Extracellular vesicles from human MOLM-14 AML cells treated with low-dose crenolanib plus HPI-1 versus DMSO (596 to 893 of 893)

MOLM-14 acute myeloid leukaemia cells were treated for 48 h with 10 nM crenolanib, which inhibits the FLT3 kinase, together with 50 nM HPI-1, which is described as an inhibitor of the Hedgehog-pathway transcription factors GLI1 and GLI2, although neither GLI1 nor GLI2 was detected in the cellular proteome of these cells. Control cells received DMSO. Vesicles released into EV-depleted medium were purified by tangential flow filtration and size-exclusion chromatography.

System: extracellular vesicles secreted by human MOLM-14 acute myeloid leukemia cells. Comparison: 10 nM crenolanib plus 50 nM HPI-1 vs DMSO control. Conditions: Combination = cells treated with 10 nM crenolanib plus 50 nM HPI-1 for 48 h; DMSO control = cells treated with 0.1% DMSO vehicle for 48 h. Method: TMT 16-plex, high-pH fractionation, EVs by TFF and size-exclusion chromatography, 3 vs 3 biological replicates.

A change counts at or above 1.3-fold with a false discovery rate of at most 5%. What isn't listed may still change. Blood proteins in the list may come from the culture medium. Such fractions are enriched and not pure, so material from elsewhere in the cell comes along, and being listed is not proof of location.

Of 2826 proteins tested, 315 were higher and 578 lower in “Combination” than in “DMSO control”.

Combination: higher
Epoxide hydrolase 1 (EPHX1): 1.3-fold, 3/3 agree, q=0.03; T-complex protein 1 subunit beta (CCT2): 1.3-fold, 3/3 agree, q=0.0009; Desmoplakin (DSP): 1.3-fold, 3/3 agree, q=0.02; WD repeat-containing protein 48 (WDR48): 1.3-fold, 3/3 agree, q=0.04; GTP-binding nuclear protein Ran (RAN): 1.3-fold, 3/3 agree, q=0.002; 5'-3' exonuclease PLD3 (PLD3): 1.3-fold, 3/3 agree, q=0.02; Peptidyl-prolyl cis-trans isomerase FKBP5 (FKBP5): 1.3-fold, 3/3 agree, q=0.006; SUMO-conjugating enzyme UBC9 (UBE2I): 1.3-fold, 3/3 agree, q=0.01; Protein transport protein Sec23A (SEC23A): 1.3-fold, 3/3 agree, q=0.02; Small nuclear ribonucleoprotein E (SNRPE): 1.3-fold, 3/3 agree, q=0.01; F-actin-capping protein subunit beta (CAPZB): 1.3-fold, 3/3 agree, q=0.002; Asparagine--tRNA ligase, cytoplasmic (NARS1): 1.3-fold, 3/3 agree, q=0.002; Far upstream element-binding protein 1 (FUBP1): 1.3-fold, 3/3 agree, q=0.005; Argininosuccinate lyase (ASL): 1.3-fold, 3/3 agree, q=0.01; Signal recognition particle 14 kDa protein (SRP14): 1.3-fold, 3/3 agree, q=0.003; 26S proteasome non-ATPase regulatory subunit 5 (PSMD5): 1.3-fold, 3/3 agree, q=0.003; U1 small nuclear ribonucleoprotein 70 kDa (SNRNP70): 1.3-fold, 3/3 agree, q=0.002.
Actin, alpha cardiac muscle 1 (ACTC1/ACTA1/ACTA2/…): 1.3-fold, 3/3 agree, q=0.007.

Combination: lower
Phospholipid-transporting ATPase IG (ATP11C): 1.6-fold, 3/3 agree, q=0.0002; Protein CIP2A (CIP2A): 1.6-fold, 3/3 agree, q=0.004; RING finger and SPRY domain-containing protein 1 (RSPRY1): 1.6-fold, 3/3 agree, q=0.0005; Condensin complex subunit 3 (NCAPG): 1.6-fold, 3/3 agree, q=0.0003; MARCKS-related protein (MARCKSL1): 1.6-fold, 3/3 agree, q=0.006; Condensin complex subunit 2 (NCAPH): 1.6-fold, 3/3 agree, q=0.0006; Adapter molecule crk (CRK): 1.6-fold, 3/3 agree, q=0.006; Serine incorporator 1 (SERINC1): 1.6-fold, 3/3 agree, q=0.0006; DNA-dependent protein kinase catalytic subunit (PRKDC): 1.6-fold, 3/3 agree, q=0.0001; Transmembrane 9 superfamily member 2 (TM9SF2): 1.6-fold, 3/3 agree, q=0.0001; Zinc transporter ZIP6 (SLC39A6): 1.6-fold, 3/3 agree, q=0.001; Galectin-9 (LGALS9/LGALS9C/LGALS9B): 1.6-fold, 3/3 agree, q=0.001; NAD(P) transhydrogenase, mitochondrial (NNT): 1.6-fold, 3/3 agree, q=0.02; Ubiquitin-conjugating enzyme E2 variant 3 (UEVLD): 1.6-fold, 3/3 agree, q=0.0004; Ras-related protein Rab-20 (RAB20): 1.6-fold, 3/3 agree, q=0.005.
Regulator of G-protein signaling 14 (RGS14): 1.6-fold, 3/3 agree, q=0.003; SCAN domain-containing protein 3 (SCAND3): 1.6-fold, 3/3 agree, q=0.005; CD276 antigen (CD276): 1.6-fold, 3/3 agree, q=0.02; Heat shock protein beta-1 (HSPB1): 1.6-fold, 3/3 agree, q=0.0006; Large ribosomal subunit protein eL33 (RPL35A): 1.6-fold, 3/3 agree, q=0.0009; Tubulin alpha-1C chain (TUBA1C): 1.6-fold, 3/3 agree, q=0.004; Sodium bicarbonate cotransporter 3 (SLC4A7): 1.6-fold, 3/3 agree, q=0.0003; Mitogen-activated protein kinase kinase kinase kinase 4 (MAP4K4): 1.6-fold, 3/3 agree, q=0.0005; Stathmin (STMN1): 1.6-fold, 3/3 agree, q=0.0006; Transmembrane 9 superfamily member 3 (TM9SF3): 1.6-fold, 3/3 agree, q=0.0003; Large ribosomal subunit protein eL19 (RPL19): 1.6-fold, 3/3 agree, q=0.001; Kinesin-like protein KIF21B (KIF21B/KIF21A/KIF27/…): 1.6-fold, 3/3 agree, q=0.008; E3 ubiquitin-protein ligase TRIM38 (TRIM38): 1.6-fold, 3/3 agree, q=0.001; Tripartite motif-containing protein 26 (TRIM26): 1.6-fold, 3/3 agree, q=0.002; Hexokinase-2 (HK2): 1.6-fold, 3/3 agree, q=0.0003.
Endosome-associated-trafficking regulator 1 (ENTR1): 1.6-fold, 3/3 agree, q=0.0003; Neutral amino acid transporter A (SLC1A4): 1.6-fold, 3/3 agree, q=0.0006; Plexin-D1 (PLXND1): 1.6-fold, 3/3 agree, q=0.0003; Protein EVI2A (EVI2A): 1.6-fold, 3/3 agree, q=0.0007; Amyloid beta precursor like protein 2 (APLP2/APP): 1.6-fold, 3/3 agree, q=0.005; 10 kDa heat shock protein, mitochondrial (HSPE1): 1.5-fold, 3/3 agree, q=0.02; Proto-oncogene vav (VAV1): 1.5-fold, 3/3 agree, q=0.0002; Nucleobindin-2 (NUCB2): 1.5-fold, 3/3 agree, q=0.02; Prohibitin-2 (PHB2): 1.5-fold, 3/3 agree, q=0.02; Rho guanine nucleotide exchange factor 2 (ARHGEF2): 1.5-fold, 3/3 agree, q=0.0002; Isocitrate dehydrogenase [NADP], mitochondrial (IDH2): 1.5-fold, 3/3 agree, q=0.004; Eukaryotic translation initiation factor 4H (EIF4H): 1.5-fold, 3/3 agree, q=0.0003; Caprin-1 (CAPRIN1): 1.5-fold, 3/3 agree, q=0.002; Mitotic spindle assembly checkpoint protein MAD2A (MAD2L1): 1.5-fold, 3/3 agree, q=0.009; SH3KBP1-binding protein 1 (SHKBP1): 1.5-fold, 3/3 agree, q=0.003.
Transmembrane protein C16orf54 (C16orf54): 1.5-fold, 3/3 agree, q=0.0006; Solute carrier family 35 member F2 (SLC35F2): 1.5-fold, 3/3 agree, q=0.008; Frizzled-2 (FZD2): 1.5-fold, 3/3 agree, q=0.007; Serine incorporator 3 (SERINC3): 1.5-fold, 3/3 agree, q=0.0007; Dehydrogenase/reductase SDR family member 6 (BDH2): 1.5-fold, 3/3 agree, q=0.003; Casein kinase II subunit alpha' (CSNK2A2): 1.5-fold, 3/3 agree, q=0.0004; Integrin beta-1 (ITGB1): 1.5-fold, 3/3 agree, q=0.008; Lanosterol synthase (LSS): 1.5-fold, 3/3 agree, q=0.002; Large ribosomal subunit protein eL27 (RPL27): 1.5-fold, 3/3 agree, q=0.0007; Equilibrative nucleobase transporter 1 (SLC43A3): 1.5-fold, 3/3 agree, q=0.002; Hematopoietic lineage cell-specific protein (HCLS1): 1.5-fold, 3/3 agree, q=0.0002; CD44 antigen (CD44): 1.5-fold, 3/3 agree, q=0.006; MOB kinase activator 3A (MOB3A): 1.5-fold, 3/3 agree, q=0.002; Tensin-3 (TNS3/TNS1/TNS2): 1.5-fold, 3/3 agree, q=0.0007; Tyrosine-protein kinase CSK (CSK): 1.5-fold, 3/3 agree, q=0.0006.
CMRF35-like molecule 8 (CD300A): 1.5-fold, 3/3 agree, q=0.004; Large ribosomal subunit protein uL14 (RPL23): 1.5-fold, 3/3 agree, q=0.003; ATP synthase F(1) complex subunit alpha, mitochondrial (ATP5F1A): 1.5-fold, 3/3 agree, q=0.04; Engulfment and cell motility protein 2 (ELMO2): 1.5-fold, 3/3 agree, q=0.001; Multivesicular body subunit 12A (MVB12A): 1.5-fold, 3/3 agree, q=0.001; Kinase D-interacting substrate of 220 kDa (KIDINS220): 1.5-fold, 3/3 agree, q=0.002; Neurabin-2 (PPP1R9B): 1.5-fold, 3/3 agree, q=0.006; Raftlin (RFTN1): 1.5-fold, 3/3 agree, q=0.0008; Type-1 angiotensin II receptor-associated protein (AGTRAP): 1.5-fold, 3/3 agree, q=0.0009; Tumor susceptibility gene 101 protein (TSG101): 1.5-fold, 3/3 agree, q=0.0006; Serine/threonine-protein kinase 26 (STK26): 1.5-fold, 3/3 agree, q=0.0006; Solute carrier family 12 member 9 (SLC12A9): 1.5-fold, 3/3 agree, q=0.0008; E3 ubiquitin-protein ligase RNF213 (RNF213): 1.5-fold, 3/3 agree, q=0.02; Tyrosine-protein kinase Fyn (FYN): 1.5-fold, 3/3 agree, q=0.003; V-type proton ATPase subunit d 1 (ATP6V0D1): 1.5-fold, 3/3 agree, q=0.003.
Cation-independent mannose-6-phosphate receptor (IGF2R): 1.5-fold, 3/3 agree, q=0.0009; SEC23-interacting protein (SEC23IP): 1.5-fold, 3/3 agree, q=0.008; DnaJ homolog subfamily C member 7 (DNAJC7): 1.5-fold, 3/3 agree, q=0.0003; Equilibrative nucleoside transporter 2 (SLC29A2): 1.5-fold, 3/3 agree, q=0.008; Non-selective voltage-gated ion channel VDAC3 (VDAC3): 1.5-fold, 3/3 agree, q=0.03; Calcineurin subunit B type 1 (PPP3R1): 1.5-fold, 3/3 agree, q=0.02; Replication factor C subunit 4 (RFC4): 1.5-fold, 3/3 agree, q=0.0009; Protein transport protein Sec16A (SEC16A): 1.5-fold, 3/3 agree, q=0.04; EH domain-containing protein 4 (EHD4): 1.5-fold, 3/3 agree, q=0.0009; Clathrin light chain A (CLTA): 1.5-fold, 3/3 agree, q=0.009; Disco-interacting protein 2 homolog B (DIP2B): 1.5-fold, 3/3 agree, q=0.0004; Casein kinase II subunit alpha (CSNK2A1/CSNK2A3): 1.5-fold, 3/3 agree, q=0.002; Protein phosphatase 1 regulatory subunit 12C (PPP1R12C): 1.5-fold, 3/3 agree, q=0.002; Beta-2-syntrophin (SNTB2): 1.5-fold, 3/3 agree, q=0.008; Multifunctional protein CAD (CAD): 1.5-fold, 3/3 agree, q=0.0006.
DnaJ homolog subfamily B member 6 (DNAJB6/DNAJB3): 1.5-fold, 3/3 agree, q=0.002; GTP-binding protein 4 (GTPBP4): 1.5-fold, 3/3 agree, q=0.007; Polyadenylate-binding protein 1 (PABPC1): 1.5-fold, 3/3 agree, q=0.0003; Vesicle-associated membrane protein 3 (VAMP3/VAMP2): 1.5-fold, 3/3 agree, q=0.007; Charged multivesicular body protein 3 (CHMP3): 1.5-fold, 3/3 agree, q=0.01; Large ribosomal subunit protein eL30 (RPL30): 1.5-fold, 3/3 agree, q=0.0007; Hyccin (HYCC1): 1.5-fold, 3/3 agree, q=0.005; Ribosomal protein S6 kinase alpha-1 (RPS6KA1): 1.5-fold, 3/3 agree, q=0.002; Eukaryotic initiation factor 4A-I (EIF4A1): 1.5-fold, 3/3 agree, q=0.0004; Charged multivesicular body protein 5 (CHMP5): 1.5-fold, 3/3 agree, q=0.007; Tubulin alpha-1B chain (TUBA1B): 1.5-fold, 3/3 agree, q=0.0006; Programmed cell death 6-interacting protein (PDCD6IP): 1.5-fold, 3/3 agree, q=0.0008; Transmembrane protein 87A (TMEM87A): 1.5-fold, 3/3 agree, q=0.01; Clathrin light chain B (CLTB): 1.5-fold, 3/3 agree, q=0.02; DnaJ homolog subfamily A member 2 (DNAJA2): 1.5-fold, 3/3 agree, q=0.001.
Charged multivesicular body protein 2a (CHMP2A): 1.5-fold, 3/3 agree, q=0.002; Serine/threonine-protein phosphatase PP1-beta catalytic subunit (PPP1CB): 1.5-fold, 3/3 agree, q=0.02; Elongation factor Tu, mitochondrial (TUFM): 1.5-fold, 3/3 agree, q=0.01; ADP/ATP translocase 3 (SLC25A6/SLC25A4): 1.5-fold, 3/3 agree, q=0.02; Vigilin (HDLBP): 1.5-fold, 3/3 agree, q=0.006; Stomatin (STOM): 1.5-fold, 3/3 agree, q=0.0006; Caspase recruitment domain-containing protein 9 (CARD9): 1.5-fold, 3/3 agree, q=0.002; ADP-ribose glycohydrolase OARD1 (OARD1): 1.5-fold, 3/3 agree, q=0.01; Diacylglycerol kinase zeta (DGKZ): 1.5-fold, 3/3 agree, q=0.0008; Tyrosine-protein kinase JAK2 (JAK2): 1.5-fold, 3/3 agree, q=0.003; 3-phosphoinositide-dependent protein kinase 1 (PDPK1/PDPK2P): 1.5-fold, 3/3 agree, q=0.004; Utrophin (UTRN): 1.5-fold, 3/3 agree, q=0.0003; BAG family molecular chaperone regulator 2 (BAG2): 1.5-fold, 3/3 agree, q=0.0004; Small ribosomal subunit protein eS4, X isoform (RPS4X): 1.5-fold, 3/3 agree, q=0.0008; Lysosome-associated membrane glycoprotein 2 (LAMP2): 1.5-fold, 3/3 agree, q=0.02.
Receptor-type tyrosine-protein phosphatase eta (PTPRJ): 1.5-fold, 3/3 agree, q=0.0006; Acidic leucine-rich nuclear phosphoprotein 32 family member E (ANP32E): 1.5-fold, 3/3 agree, q=0.002; Transmembrane protein 50A (TMEM50A): 1.5-fold, 3/3 agree, q=0.004; Tyrosine-protein kinase BTK (BTK): 1.5-fold, 3/3 agree, q=0.0008; Sodium-dependent phosphate transporter 2 (SLC20A2): 1.4-fold, 3/3 agree, q=0.002; E3 ubiquitin-protein ligase MYCBP2 (MYCBP2): 1.4-fold, 3/3 agree, q=0.003; Muscleblind-like protein 1 (MBNL1/MBNL2): 1.4-fold, 3/3 agree, q=0.02; Citrate synthase, mitochondrial (CS): 1.4-fold, 3/3 agree, q=0.007; Prostaglandin E synthase 3 (PTGES3): 1.4-fold, 3/3 agree, q=0.0009; Prolyl 4-hydroxylase subunit alpha-1 (P4HA1): 1.4-fold, 3/3 agree, q=0.03; Charged multivesicular body protein 4a (CHMP4A): 1.4-fold, 3/3 agree, q=0.02; Tubulin beta-4B chain (TUBB4B): 1.4-fold, 3/3 agree, q=0.002; Ubiquitin carboxyl-terminal hydrolase 13 (USP13): 1.4-fold, 3/3 agree, q=0.003; Heat shock protein 105 kDa (HSPH1): 1.4-fold, 3/3 agree, q=0.0005; Septin-7 (SEPTIN7): 1.4-fold, 3/3 agree, q=0.0006.
HLA class I histocompatibility antigen, B alpha chain (HLA-B): 1.4-fold, 3/3 agree, q=0.007; Matrix metalloproteinase-14 (MMP14): 1.4-fold, 3/3 agree, q=0.0008; Epidermal growth factor receptor substrate 15-like 1 (EPS15L1): 1.4-fold, 3/3 agree, q=0.005; Ras-related protein Rab-13 (RAB13): 1.4-fold, 3/3 agree, q=0.002; Laminin subunit beta-1 (LAMB1): 1.4-fold, 3/3 agree, q=0.003; IST1 homolog (IST1): 1.4-fold, 3/3 agree, q=0.001; SH3 domain-binding glutamic acid-rich-like protein 3 (SH3BGRL3): 1.4-fold, 3/3 agree, q=0.003; Phosphoinositide 3-kinase adapter protein 1 (PIK3AP1): 1.4-fold, 3/3 agree, q=0.0009; Hydroxyacyl-coenzyme A dehydrogenase, mitochondrial (HADH): 1.4-fold, 3/3 agree, q=0.03; Glycogen synthase kinase-3 beta (GSK3B): 1.4-fold, 3/3 agree, q=0.005; Guanine nucleotide-binding protein subunit alpha-15 (GNA15): 1.4-fold, 3/3 agree, q=0.0007; HLA class I histocompatibility antigen, C alpha chain (HLA-C): 1.4-fold, 3/3 agree, q=0.008; DNA dC->dU-editing enzyme APOBEC-3C (APOBEC3C): 1.4-fold, 3/3 agree, q=0.007; Exocyst complex component 1 (EXOC1): 1.4-fold, 3/3 agree, q=0.001; Palmitoyltransferase ZDHHC5 (ZDHHC5): 1.4-fold, 3/3 agree, q=0.0005.
Leukocyte immunoglobulin-like receptor subfamily B member 4 (LILRB4): 1.4-fold, 3/3 agree, q=0.003; Vacuolar protein sorting-associated protein VTA1 homolog (VTA1): 1.4-fold, 3/3 agree, q=0.003; Beta-1-syntrophin (SNTB1): 1.4-fold, 3/3 agree, q=0.0007; Regulator of G-protein signaling 19 (RGS19): 1.4-fold, 3/3 agree, q=0.02; Exocyst complex component 8 (EXOC8): 1.4-fold, 3/3 agree, q=0.004; Transmembrane protein 192 (TMEM192): 1.4-fold, 3/3 agree, q=0.005; Non-histone chromosomal protein HMG-17 (HMGN2): 1.4-fold, 3/3 agree, q=0.002; Receptor-interacting serine/threonine-protein kinase 1 (RIPK1): 1.4-fold, 3/3 agree, q=0.003; Serine/threonine-protein kinase A-Raf (ARAF): 1.4-fold, 3/3 agree, q=0.004; DnaJ homolog subfamily B member 1 (DNAJB1): 1.4-fold, 3/3 agree, q=0.001; Sodium/myo-inositol cotransporter (SLC5A3): 1.4-fold, 3/3 agree, q=0.003; Regulatory-associated protein of mTOR (RPTOR): 1.4-fold, 3/3 agree, q=0.008; Diacylglycerol lipase-beta (DAGLB): 1.4-fold, 3/3 agree, q=0.02; Acetyl-CoA carboxylase 1 (ACACA): 1.4-fold, 3/3 agree, q=0.003; ADP-ribosylation factor 6 (ARF6): 1.4-fold, 3/3 agree, q=0.0005.
Protein EFR3 homolog A (EFR3A): 1.4-fold, 3/3 agree, q=0.001; Calcineurin B homologous protein 3 (TESC): 1.4-fold, 3/3 agree, q=0.006; CD9 antigen (CD9): 1.4-fold, 3/3 agree, q=0.01; Pleckstrin (PLEK): 1.4-fold, 3/3 agree, q=0.001; Myosin regulatory light chain 12A (MYL12A/MYL12B/MYL9): 1.4-fold, 3/3 agree, q=0.002; Peptidyl-prolyl cis-trans isomerase B (PPIB): 1.4-fold, 3/3 agree, q=0.005; Phosphatidylinositol 4-kinase type 2-alpha (PI4K2A): 1.4-fold, 3/3 agree, q=0.003; Protein kinase C delta type (PRKCD): 1.4-fold, 3/3 agree, q=0.0008; Protein-tyrosine kinase 2-beta (PTK2B): 1.4-fold, 3/3 agree, q=0.003; Eukaryotic translation initiation factor 4 gamma 1 (EIF4G1): 1.4-fold, 3/3 agree, q=0.0006; Cyclic GMP-AMP synthase (CGAS): 1.4-fold, 3/3 agree, q=0.008; Lysosome-associated membrane glycoprotein 5 (LAMP5): 1.4-fold, 3/3 agree, q=0.003; Syntaxin-7 (STX7): 1.4-fold, 3/3 agree, q=0.004; Thymidylate kinase (DTYMK): 1.4-fold, 3/3 agree, q=0.001; Vacuolar protein sorting-associated protein 4B (VPS4B): 1.4-fold, 3/3 agree, q=0.002.
Spastin (SPAST): 1.4-fold, 3/3 agree, q=0.01; tRNA (32-2'-O)-methyltransferase regulator THADA (THADA): 1.4-fold, 3/3 agree, q=0.006; DnaJ homolog subfamily B member 11 (DNAJB11): 1.4-fold, 3/3 agree, q=0.005; NADH dehydrogenase [ubiquinone] iron-sulfur protein 3, mitochondrial (NDUFS3): 1.4-fold, 3/3 agree, q=0.04; Y-box-binding protein 1 (YBX1): 1.4-fold, 3/3 agree, q=0.009; CD180 antigen (CD180): 1.4-fold, 3/3 agree, q=0.004; Medium-chain specific acyl-CoA dehydrogenase, mitochondrial (ACADM): 1.4-fold, 3/3 agree, q=0.04; Calpain-7 (CAPN7): 1.4-fold, 3/3 agree, q=0.002; G protein-coupled receptor kinase 6 (GRK6/GRK5): 1.4-fold, 3/3 agree, q=0.005; Serine/threonine-protein phosphatase 2A regulatory subunit B'' subunit beta (PPP2R3B/PPP2R3A): 1.4-fold, 3/3 agree, q=0.009; Sorting nexin-27 (SNX27): 1.4-fold, 3/3 agree, q=0.0009; Transmembrane protein 50B (TMEM50B): 1.4-fold, 3/3 agree, q=0.004; Lysosome-associated membrane glycoprotein 1 (LAMP1): 1.4-fold, 3/3 agree, q=0.003; Septin-11 (SEPTIN11): 1.4-fold, 3/3 agree, q=0.001; Importin subunit alpha-1 (KPNA2): 1.4-fold, 3/3 agree, q=0.003.
STAM-binding protein (STAMBP): 1.4-fold, 3/3 agree, q=0.005; Aldehyde dehydrogenase family 3 member B1 (ALDH3B1): 1.4-fold, 3/3 agree, q=0.01; Disintegrin and metalloproteinase domain-containing protein 9 (ADAM9): 1.4-fold, 3/3 agree, q=0.05; Protein FAM107B (FAM107B): 1.4-fold, 3/3 agree, q=0.01; E3 ubiquitin-protein ligase NEDD4-like (NEDD4L): 1.4-fold, 3/3 agree, q=0.005; Insulin receptor (INSR): 1.4-fold, 3/3 agree, q=0.002; Clustered mitochondria protein homolog (CLUH): 1.4-fold, 3/3 agree, q=0.0007; ATP-binding cassette sub-family F member 3 (ABCF3): 1.4-fold, 3/3 agree, q=0.02; Cytoplasmic protein NCK2 (NCK2): 1.4-fold, 3/3 agree, q=0.007; Importin subunit alpha-3 (KPNA4): 1.4-fold, 3/3 agree, q=0.002; 2-5A-dependent ribonuclease (RNASEL): 1.4-fold, 3/3 agree, q=0.001; Ras GTPase-activating protein 1 (RASA1): 1.4-fold, 3/3 agree, q=0.006; Heterogeneous nuclear ribonucleoprotein U (HNRNPU): 1.4-fold, 3/3 agree, q=0.007; Neurogenic locus notch homolog protein 3 (NOTCH3): 1.4-fold, 3/3 agree, q=0.02; Tyrosine-protein kinase receptor UFO (AXL): 1.4-fold, 3/3 agree, q=0.009.
Beta-adrenergic receptor kinase 1 (GRK2): 1.4-fold, 3/3 agree, q=0.002; Calponin-2 (CNN2): 1.4-fold, 3/3 agree, q=0.002; Septin-6 (SEPTIN6): 1.4-fold, 3/3 agree, q=0.001; Ras GTPase-activating-like protein IQGAP1 (IQGAP1): 1.4-fold, 3/3 agree, q=0.001; Coronin-7 (CORO7): 1.4-fold, 3/3 agree, q=0.005; CLIP-associating protein 1 (CLASP1): 1.4-fold, 3/3 agree, q=0.007; Insulin receptor substrate 2 (IRS2): 1.4-fold, 3/3 agree, q=0.004; Activated CDC42 kinase 1 (TNK2): 1.4-fold, 3/3 agree, q=0.009; Procollagen galactosyltransferase 1 (COLGALT1): 1.4-fold, 3/3 agree, q=0.008; ATP-binding cassette sub-family F member 1 (ABCF1): 1.4-fold, 3/3 agree, q=0.01; Synaptosomal-associated protein 23 (SNAP23): 1.4-fold, 3/3 agree, q=0.04; Secretory carrier-associated membrane protein 1 (SCAMP1): 1.4-fold, 3/3 agree, q=0.005; Nucleoporin p54 (NUP54): 1.4-fold, 3/3 agree, q=0.01; LIM and SH3 domain protein 1 (LASP1): 1.3-fold, 3/3 agree, q=0.003; Mevalonate kinase (MVK): 1.3-fold, 3/3 agree, q=0.03.
Complement factor D (CFD): 1.3-fold, 3/3 agree, q=0.003; Rho GTPase-activating protein 18 (ARHGAP18): 1.3-fold, 3/3 agree, q=0.001; Polyadenylate-binding protein 4 (PABPC4): 1.3-fold, 3/3 agree, q=0.005; Vesicle-associated membrane protein 8 (VAMP8): 1.3-fold, 3/3 agree, q=0.002; Serine/threonine-protein kinase 10 (STK10): 1.3-fold, 3/3 agree, q=0.0009; Programmed cell death protein 10 (PDCD10): 1.3-fold, 3/3 agree, q=0.002; Phosphatidylinositol 4-phosphate 5-kinase type-1 alpha (PIP5K1A/PIPSL): 1.3-fold, 3/3 agree, q=0.004; RAS protein activator like-3 (RASAL3): 1.3-fold, 3/3 agree, q=0.005; Lethal(2) giant larvae protein homolog 1 (LLGL1): 1.3-fold, 3/3 agree, q=0.02; High affinity cationic amino acid transporter 1 (SLC7A1): 1.3-fold, 3/3 agree, q=0.001; Phosphorylase b kinase regulatory subunit alpha, liver isoform (PHKA2): 1.3-fold, 3/3 agree, q=0.02; S-adenosylhomocysteine hydrolase-like protein 1 (AHCYL1/AHCYL2): 1.3-fold, 3/3 agree, q=0.02; Heat shock cognate 71 kDa protein (HSPA8): 1.3-fold, 3/3 agree, q=0.001; Septin-2 (SEPTIN2): 1.3-fold, 3/3 agree, q=0.0008; DNA-directed RNA polymerase II subunit RPB3 (POLR2C): 1.3-fold, 3/3 agree, q=0.004.
Exocyst complex component 7 (EXOC7): 1.3-fold, 3/3 agree, q=0.005; Carboxy-terminal domain RNA polymerase II polypeptide A small phosphatase 1 (CTDSP1): 1.3-fold, 3/3 agree, q=0.02; Importin-4 (IPO4): 1.3-fold, 3/3 agree, q=0.002; RRP12-like protein (RRP12): 1.3-fold, 3/3 agree, q=0.02; Secretory carrier-associated membrane protein 3 (SCAMP3): 1.3-fold, 3/3 agree, q=0.001; Solute carrier family 26 member 6 (SLC26A6): 1.3-fold, 3/3 agree, q=0.008; Cyclin-G-associated kinase (GAK): 1.3-fold, 3/3 agree, q=0.002; Large ribosomal subunit protein uL6 (RPL9): 1.3-fold, 3/3 agree, q=0.007; Protein deacetylase HDAC6 (HDAC6): 1.3-fold, 3/3 agree, q=0.009; TBC1 domain family member 10A (TBC1D10A): 1.3-fold, 3/3 agree, q=0.01; Ubiquitin thioesterase otulin (OTULIN): 1.3-fold, 3/3 agree, q=0.01; Nuclear pore complex protein Nup88 (NUP88): 1.3-fold, 3/3 agree, q=0.005; Cytochrome c (CYCS): 1.3-fold, 3/3 agree, q=0.01; Anaphase-promoting complex subunit 7 (ANAPC7): 1.3-fold, 3/3 agree, q=0.03; CLIP-associating protein 2 (CLASP2): 1.3-fold, 3/3 agree, q=0.002.
Myosin-14 (MYH14): 1.3-fold, 3/3 agree, q=0.006; GTP-binding protein 1 (GTPBP1): 1.3-fold, 3/3 agree, q=0.007; Ribonucleoside-diphosphate reductase large subunit (RRM1): 1.3-fold, 3/3 agree, q=0.001; Protein phosphatase 3 catalytic subunit alpha (PPP3CA): 1.3-fold, 3/3 agree, q=0.001; Histone H1.2 (H1-2): 1.3-fold, 3/3 agree, q=0.01; Programmed cell death protein 6 (PDCD6): 1.3-fold, 3/3 agree, q=0.005; Fermitin family homolog 1 (FERMT1): 1.3-fold, 3/3 agree, q=0.03; Zinc transporter ZIP10 (SLC39A10): 1.3-fold, 3/3 agree, q=0.002; Small ribosomal subunit protein uS15 (RPS13): 1.3-fold, 3/3 agree, q=0.006; Calcium and integrin-binding protein 1 (CIB1): 1.3-fold, 3/3 agree, q=0.04; Golgi-specific brefeldin A-resistance guanine nucleotide exchange factor 1 (GBF1): 1.3-fold, 3/3 agree, q=0.006; FH1/FH2 domain-containing protein 1 (FHOD1): 1.3-fold, 3/3 agree, q=0.01; Large ribosomal subunit protein uL29 (RPL35): 1.3-fold, 3/3 agree, q=0.008; Nectin-2 (NECTIN2): 1.3-fold, 3/3 agree, q=0.01; HBS1-like protein (HBS1L): 1.3-fold, 3/3 agree, q=0.01.
Reduced folate transporter (SLC19A1): 1.3-fold, 3/3 agree, q=0.01; TAR DNA-binding protein 43 (TARDBP): 1.3-fold, 3/3 agree, q=0.004; PALM2-AKAP2 fusion protein (PALM2AKAP2): 1.3-fold, 3/3 agree, q=0.007; Stalled ribosome sensor GCN1 (GCN1): 1.3-fold, 3/3 agree, q=0.002; BAG family molecular chaperone regulator 5 (BAG5): 1.3-fold, 3/3 agree, q=0.04; Zinc finger CCCH-type antiviral protein 1 (ZC3HAV1): 1.3-fold, 3/3 agree, q=0.01; Serine/threonine-protein kinase MARK2 (MARK2/MARK3): 1.3-fold, 3/3 agree, q=0.005; DnaJ homolog subfamily C member 5 (DNAJC5): 1.3-fold, 3/3 agree, q=0.02; Nucleosome assembly protein 1-like 1 (NAP1L1): 1.3-fold, 3/3 agree, q=0.002; Serine/threonine-protein phosphatase PP1-alpha catalytic subunit (PPP1CA): 1.3-fold, 3/3 agree, q=0.002.